== Golt1b Vesicle transport protein GOT1B in Mus musculus [Q9CR60] ==

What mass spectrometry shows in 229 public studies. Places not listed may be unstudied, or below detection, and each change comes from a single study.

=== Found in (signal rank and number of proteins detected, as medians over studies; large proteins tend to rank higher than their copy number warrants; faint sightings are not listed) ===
* liver-recruited macrophages  rank 700 of 4600 (1 study)
* superior mesenteric artery  rank 620 of 2400 (1 study)
* Hepa 1-6 cells  rank 1000 of 6100 (2 studies, 230 to 1800)
* calvarial osteoblasts  rank 950 of 4800 (1 study)
* MIN6 cells  rank 1500 of 8300 (1 study)
* hepatoma cells  rank 1600 of 8600 (1 study)
* primary neurons  rank 1700 of 9200 (1 study)
* pancreas  rank 1600 of 7000 (3 studies, 1400 to 1800)
* lymph node fibroblastic reticular cells  rank 1000 of 2800 (1 study)
* cultured microglia  rank 1800 of 7000 (1 study)
* gonadal white adipocytes  rank 1900 of 7600 (1 study)
* 3T3-L1 adipocytes  rank 1300 of 3000 (1 study)
* C2C12 myotubes  rank 1500 of 3800 (3 studies, 940 to 1700)
* dentate gyrus  rank 1800 of 4700 (1 study)
* hematopoietic progenitor cells  rank 2100 of 6600 (1 study)
* Neuro-2a cells  rank 2200 of 6900 (3 studies, 650 to 4200)
* oocytes  rank 1600 of 3900 (3 studies, 1000 to 3400)
* bone marrow-derived dendritic cells (Mus musculus with Murine coronavirus)  rank 1400 of 2600 (1 study)
* hippocampal neurons  rank 2300 of 7300 (2 studies, 1900 to 2800)
* Paneth cells (Mus musculus with Salmonella enterica)  rank 1800 of 4600 (1 study)
* Paneth cells  rank 1900 of 4600 (1 study)
* gastruloids  rank 2000 of 5000 (1 study)
* GT1-7 cells  rank 1800 of 4200 (1 study)
* sperm  rank 1800 of 4200 (3 studies, 1500 to 3300)
* bone marrow-derived dendritic cells  rank 1400 of 2600 (1 study)
* muscle stem cells  rank 2200 of 5900 (2 studies, 1100 to 3300)
* epididymal white adipose tissue  rank 2400 of 6700 (2 studies, 2200 to 2500)
* spinal cord macrophages  rank 2700 of 8400 (1 study)
* J774A.1 cells  rank 2300 of 5900 (1 study)
* thoracic aorta  rank 2600 of 7900 (1 study)
* embryo  rank 2200 of 5400 (2 studies, 2000 to 2400)
* bone marrow-derived macrophages  rank 2400 of 6300 (6 studies, 1200 to 5100)
* nucleus pulposus  rank 2000 of 4300 (1 study)
* paw skin  rank 2500 of 6900 (2 studies, 2200 to 2900)
* NIH-3T3 cells  rank 2100 of 4900 (3 studies, 1300 to 4300)
* pulmonary artery smooth muscle cells  rank 1400 of 2200 (1 study)
* cortical cultures (Mus musculus with Human alphaherpesvirus 1)  rank 2000 of 4100 (1 study)
* skeletal muscle  rank 2300 of 5600 (4 studies, 1300 to 3500)
* late 2-cell embryo  rank 2300 of 5200 (2 studies, 2000 to 2500)
* granulosa cells  rank 1800 of 3200 (1 study)
* Th17 cells  rank 1800 of 3100 (1 study)
* thymus  rank 2900 of 7900 (2 studies, 2400 to 3400)
* embryonic fibroblasts  rank 2600 of 6500 (16 studies, middle half 1700 to 3100)
* cortical cultures  rank 2100 of 4200 (1 study)
* cardiomyocytes  rank 2400 of 5500 (1 study)
* dorsal root ganglion  rank 3100 of 8800 (2 studies, 2300 to 3800)
* pancreatic cancer cells  rank 2800 of 7100 (1 study)
* blood myeloid cells  rank 2600 of 6000 (1 study)
* Pfa1 embryonic fibroblasts  rank 1800 of 2800 (1 study)
* colon  rank 3100 of 8200 (4 studies, 2400 to 3200)
* brain endothelial cells  rank 2700 of 6400 (2 studies, 2100 to 3300)
* late 1-cell embryo  rank 2500 of 5200 (2 studies, 2200 to 2700)
* head  rank 2600 of 5800 (1 study)
* primary myoblasts  rank 2500 of 5000 (2 studies, 2300 to 2600)
* γδT17 cells  rank 2800 of 6100 (1 study)
* proximal colon  rank 2700 of 5900 (1 study)
* N9 microglia  rank 2800 of 6300 (1 study)
* AML12 cells  rank 2300 of 4100 (3 studies, 2100 to 2800)
* pancreatic islets  rank 2700 of 5500 (5 studies, 430 to 4100)
* mixed forebrain culture  rank 2100 of 3300 (1 study)
* retina  rank 3000 of 6700 (4 studies, 2100 to 3300)
* BMA3.1A7 cells  rank 2700 of 5500 (1 study)
* cytotoxic T cells  rank 3000 of 6400 (4 studies, 2600 to 3100)
* osteoclasts  rank 2200 of 3400 (1 study)
* MII oocytes  rank 2700 of 5200 (2 studies, 2500 to 2900)
* MutuDC cells  rank 2700 of 5200 (1 study)
* NSC-34 cells  rank 3000 of 6300 (1 study)
* T cells  rank 3200 of 7400 (1 study)
* alveolar macrophages  rank 2400 of 4000 (1 study)
* microglia  rank 3100 of 7000 (5 studies, 2500 to 4100)
* IMG microglial cells  rank 3400 of 8100 (1 study)
* bEnd.3 cells  rank 2800 of 5300 (2 studies, 2500 to 3000)
* embryonic stem cells  rank 2700 of 5000 (12 studies, middle half 1900 to 3100)
* splenic red pulp macrophages  rank 3100 of 6400 (1 study)
* quadriceps muscle  rank 2600 of 4700 (2 studies, 2500 to 2800)
* lung fibroblasts  rank 3300 of 7100 (1 study)
* BV-2 cells  rank 3100 of 6200 (3 studies, 2100 to 3900)
* LM3 cells  rank 3000 of 5800 (1 study)
* testis  rank 3500 of 7800 (4 studies, 1100 to 5100)
* kidney  rank 3300 of 6800 (3 studies, 2600 to 3500)
* CD8+ T cells  rank 3400 of 6900 (4 studies, 1600 to 5100)
* immortalized bone marrow-derived macrophages  rank 3300 of 6300 (1 study)
* spleen  rank 3800 of 8200 (4 studies, 2300 to 4800)
* lung  rank 3700 of 7900 (7 studies, 2100 to 6000)
* midbrain  rank 3000 of 5100 (1 study)
* CLU177 cells  rank 2700 of 4100 (1 study)
* Pfa1 cells  rank 2700 of 4100 (1 study)
* peritoneal macrophages  rank 3500 of 6800 (1 study)
* adipose tissue  rank 3400 of 6500 (1 study)
* brown adipose tissue  rank 2900 of 4600 (3 studies, 2600 to 3600)
* immortalized macrophages  rank 3000 of 4900 (1 study)
* brain  rank 3300 of 6000 (11 studies, middle half 2500 to 4000)
* fibroblasts  rank 3900 of 7900 (1 study)
* intestine  rank 3900 of 8000 (1 study)
* distal colon  rank 3400 of 6000 (1 study)
* round spermatids  rank 3500 of 6100 (2 studies, 2700 to 4200)
* ovary  rank 4000 of 7900 (1 study)
* spinal cord stem cell cultures  rank 3100 of 4900 (1 study)
* large intestine  rank 3900 of 7300 (1 study)
* subcutaneous white adipose tissue  rank 3600 of 6100 (3 studies, 2900 to 4200)
* glomeruli  rank 4500 of 9700 (1 study)
* heart  rank 3600 of 6300 (2 studies, 3500 to 3800)
* stomach  rank 4000 of 7700 (3 studies, 3100 to 4900)
* RAW264.7 cells  rank 3300 of 5300 (3 studies, 2800 to 3400)
* hypothalamus  rank 3700 of 6300 (3 studies, 2700 to 3800)
* liver  rank 4400 of 8600 (5 studies, 2800 to 5100)
* cerebral cortex  rank 3800 of 6400 (2 studies, 2600 to 5000)
* cortical neurons  rank 3700 of 6000 (5 studies, 1400 to 4600)
* cortical astrocytes  rank 3900 of 6500 (1 study)
* hippocampus  rank 4000 of 7000 (4 studies, 3700 to 5000)
* activated B cells  rank 4200 of 7800 (2 studies, 3500 to 5000)
* somites  rank 4200 of 7500 (1 study)
* intestinal epithelial cells  rank 4200 of 7300 (1 study)
* preosteoclasts  rank 3600 of 5600 (1 study)
* gonadal adipose tissue  rank 4000 of 6400 (1 study)
* CD4+ T cells  rank 4100 of 6600 (2 studies, 3200 to 5000)
* tenocytes  rank 4000 of 6200 (1 study)
* Th2 cells  rank 4400 of 7100 (1 study)
* anterior presomitic mesoderm  rank 4500 of 7500 (1 study)
* lymph node T cells  rank 4400 of 7000 (1 study)
* ileum  rank 4200 of 6100 (1 study)
* spermatocytes  rank 4600 of 7000 (1 study)
* small intestine  rank 4800 of 6900 (1 study)
* B16-F10 cells  rank 5000 of 7400 (1 study)
* hepatocytes  rank 5300 of 7700 (2 studies, 5200 to 5400)
* thalamus  rank 5800 of 8800 (1 study)

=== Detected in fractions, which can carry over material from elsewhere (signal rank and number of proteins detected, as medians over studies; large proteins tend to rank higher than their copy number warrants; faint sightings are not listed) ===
* GT1-7 cells, mitochondria  rank 980 of 3400 (1 study)
* GT1-7 cells, light organelle pellet  rank 1000 of 3500 (1 study)
* bone marrow, membranes  rank 2000 of 8500 (1 study)
* mesothelial cells, membranes  rank 1700 of 6000 (1 study)
* hippocampus, synaptosomes  rank 2100 of 8100 (1 study)
* cerebral cortex, synaptosomes  rank 2200 of 8100 (1 study)

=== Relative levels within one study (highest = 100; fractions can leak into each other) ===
* cultured microglia 100, BV-2 cells 64, microglia 25
* dorsal root ganglion 100, paw skin 67
* fractions of neural stem cells: whole 100, nucleus 91, cytosol 43
* fractions of 4T1 cells: 2800 g pellet 100, motile vesicles 52, blebbisomes 44, large extracellular vesicles 35, down to small extracellular vesicles 14

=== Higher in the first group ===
* splenic follicular B cells from mice, sorted and activated in culture with anti-IgM and IL-4 for 24 h; Myc knockout vs control: 1.7-fold (n=3)
* membrane fraction of bone marrow cells from INR leukemic mice co-cultured with bone marrow endothelial cells; Compound 27 Elovl1 inhibitor (7 days) vs vehicle: 1.6-fold (n=3)
* primary CD4+ T cells from mice transduced with an empty vector; CD3/CD28 activation for 24 h vs non-stimulated, empty vector: 1.7-fold (n=4)
* primary CD4+ T cells from mice transduced with an empty vector; CD3/CD28 activation for 48 h vs non-stimulated, empty vector: 2.1-fold (n=4)
* CD8+ T cells from wild-type mice; CD3/CD28 stimulation for 48 h vs not stimulated, Foxk1 knockout: 2.1-fold (n=4)
* EpCAM+ colonic epithelial cells sorted from distal colon of C57BL/6 mice; wild-type C. rodentium-attached cells (6 dpi) vs uninfected: 1.5-fold (n=3)
* EpCAM+ colonic epithelial cells sorted from distal colon of C57BL/6 mice; CRM12 C. rodentium-attached cells (6 dpi) vs uninfected: 1.3-fold (n=3)
* cultured mouse cells with mutant ZNG1 vs cultured mouse cells with wild-type ZNG1; ZNG1 mutant vs wild type, both with Beng50: 1.9-fold (n=4)
* mouse E14Tg2a embryonic stem cells; epiblast-like stem cells (72 h) vs 2iL ground state: 1.7-fold (n=3)
* mouse E14Tg2a embryonic stem cells; 2iL to serum/LIF for 3 days vs 2iL: 1.6-fold (n=3)
* mouse E14Tg2a embryonic stem cells; 2iL to serum/LIF for 7 days vs 2iL: 1.5-fold (n=3)
* mouse EPP2 pancreatic cancer cells with doxycycline-induced Cas9; Elp3 knockout vs control, both DMSO: 1.5-fold (n=5)
* mouse EPP2 pancreatic cancer cells with doxycycline-induced Cas9; Ctu1 knockout vs control, both with 50 nM rapamycin: 1.6-fold (n=5)
* mouse EPP2 pancreatic cancer cells with doxycycline-induced Cas9; Elp3 knockout vs control, both with 50 nM rapamycin: 1.8-fold (n=5)
* mouse EPP2 pancreatic cancer cells with doxycycline-induced Cas9; 50 nM rapamycin (40 h) vs DMSO in Ctu1 knockout cells: 1.6-fold (n=5)
* mouse embryonic stem cell-derived gastruloids; 72 h vs 0 h: 1.6-fold (n=3)
* hippocampus of 10-week-old male mice; CMTR1 conditional knockout (Emx1-Cre) vs wild type: 2.5-fold (n=4)
* liver of mice; CDAHFD vs regular chow: 1.6-fold (n=6)
* liver of mice; advanced NASH (fibrotic) vs normal: 1.8-fold (n=8)
* cytoplasmic fraction of livers from 3-month-old C57BL/6 mice; hepatocyte-specific Atg7 knockout vs control: 3.7-fold
* cytoplasmic fraction of livers from 3-month-old C57BL/6 mice; hepatocyte Atg7 knockout with p62 S351A vs control: 2.8-fold
* cytoplasmic fraction of livers from 3-month-old C57BL/6 mice; hepatocyte Atg7 knockout with p62 T352A vs control: 2-fold
* lung tissue of mice; bleomycin vs saline, in Vcan heterozygous mice: 2.8-fold (n=3)
* CD11b-positive microglia isolated from cerebrum of mice; APP NL-G-F knock-in vs wild type, 12 months old: 1.5-fold (n=3)
* back skin of adult mice; anti-IL-17RA antibody vs vehicle gel, both with imiquimod: 1.6-fold (n=6)
* sorted male germ cells from mouse testis; zygotene vs leptotene spermatocytes: 4.3-fold (n=3)
* subcutaneous white adipose tissue of adult male C57BL/6 mice; high-fat diet vs control diet: 1.9-fold (n=6)
* subcutaneous white adipose tissue of adult male C57BL/6 mice; high-fat diet in low responders vs control diet: 1.8-fold (n=5)

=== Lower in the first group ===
* brain of C57BL/6J mice; 4 weeks vs 1 week of age: 1.8-fold (n=9)
* mouse embryonic fibroblasts and early iPSC colonies during reprogramming with Yamanaka factors; CYLD-deficient vs wild-type, day 4 of reprogramming: quantified only in WT day 4 (n=3)
* mouse embryonic fibroblasts; 1.5 mM IMT (48 h) vs untreated control: 2.2-fold (n=4)
* ileum of mice; treated vs untreated: 1.9-fold (n=8)
* immortalized mouse macrophages (wild type); LPS (6 h) vs untreated: 1.7-fold (n=3)
* kidney of C57BL/6J mice; 4 weeks vs 1 week of age: 2-fold (n=10)
* liver of C57BL/6J mice; 4 weeks vs 1 week of age: 1.8-fold (n=10)
* cytoplasmic fraction of livers from 3-month-old C57BL/6 mice; p62 T352A knock-in vs p62 wild type, both with hepatocyte Atg7 knockout: 1.9-fold
* cultured primary mouse mast cells; IgE and IL-4 vs untreated: quantified only in untreated (n=4)
* cultured primary mouse mast cells; IgE and IL-33 vs untreated: quantified only in untreated (n=4)
* cultured primary mouse mast cells; IL-4 and IL-33 vs untreated: quantified only in untreated (n=4)
* cultured primary mouse mast cells; IgE, IL-4 and IL-33 vs untreated: quantified only in untreated (n=4)
* oocytes isolated from mouse ovaries; postnatal day 5 vs day 2: 1.9-fold (n=6)
* proximal colon of mice; treated vs untreated: 1.5-fold (n=8)
* RAW264.7-Dox-Cas9 mouse macrophage cells with Cas9 induced by doxycycline; LPS vs untreated, in ROSA control knockout cells: 2.7-fold (n=3)
* sciatic nerve of C57BL/6J mice; 14-week-old vs 4-week-old females: 2.1-fold (n=3)

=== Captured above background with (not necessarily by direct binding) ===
* Strep-Tactin pull-downs from short-term expanded primary CD4+ T cells of mice; CD5-OST pull-down vs wild-type control pull-down, anti-CD3 and anti-CD4 stimulation for 30 s: quantified only in CD5 30 s (n=3)
* Strep-Tactin pull-downs from short-term expanded primary CD4+ T cells of mice; CD5-OST pull-down vs wild-type control pull-down, anti-CD3 and anti-CD4 stimulation for 300 s: quantified only in CD5 300 s (n=3)
* biotin-phenol proximity-labeled streptavidin pull-downs from AAV-infected primary mouse cortical neurons; APEX2-CDK3 proximity labeling vs control AAV: 6.2-fold (n=3)
* biotinylated proteins captured from hippocampal CA1 of mice; PSD95-TurboID in stratum oriens vs control TurboID: 2.4-fold (n=4)
* anti-HA lysosome immunoprecipitates from mouse Neuro-2a neuroblastoma cells; TMEM192-3xHA anti-HA LysoIP vs untagged background, cells expressing human APOE4: 7.9-fold (n=3)

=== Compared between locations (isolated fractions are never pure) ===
* extracellular vesicles from mouse 4T1 breast cancer cells; MoVes vs small EVs: 4.3-fold higher (n=3)
* Mus musculus; brain capillary fraction vs whole brain lysate: 2.2-fold higher (n=4)
* Mus musculus; dorsal spinal cord vs dorsal root ganglia: quantified only in DRG (n=6)